# OPG154 Protein OPG154 in Vaccinia virus

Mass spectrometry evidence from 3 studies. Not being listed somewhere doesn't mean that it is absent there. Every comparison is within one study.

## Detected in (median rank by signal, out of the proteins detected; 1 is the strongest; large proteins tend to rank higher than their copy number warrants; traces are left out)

* HFFF-TERT fibroblasts (Homo sapiens with Vaccinia virus)  #640 of 7200 (1 study)

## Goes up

* vaccinia virus 4 h vs 18 h mock [human HFFF-TERT fibroblasts]: 1.6-fold (n=3)
* vaccinia virus 6 h vs 18 h mock [human HFFF-TERT fibroblasts]: 2.5-fold (n=3)
* vaccinia virus 8 h vs 18 h mock [human HFFF-TERT fibroblasts]: 7.5-fold (n=3)
* vaccinia virus 12 h vs 18 h mock [human HFFF-TERT fibroblasts]: 20-fold (n=3); this study has 3 more such comparisons
* vaccinia virus infection (18 h) vs mock [human HFFF-TERT fibroblasts, cell-surface glycoprotein enrichment]: 7.6-fold (n=2)
* vvDD-IL15 vaccinia virus infection vs mock [human PANC-1 pancreatic carcinoma cells]: 9-fold (n=4)
* vvDD-IL2 vaccinia virus infection vs mock [human PANC-1 pancreatic carcinoma cells]: 11-fold (n=4)

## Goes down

* MG132 (from 2 h after infection) vs no MG132, in vaccinia virus infection at 12 h [human HFFF-TERT fibroblasts]: 4.4-fold (n=3)

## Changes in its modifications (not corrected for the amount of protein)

* T17 phosphorylation (P11258): vvDD-IL2 vaccinia virus infection vs mock [human PANC-1 pancreatic carcinoma cells]: 1.8-fold higher (n=4)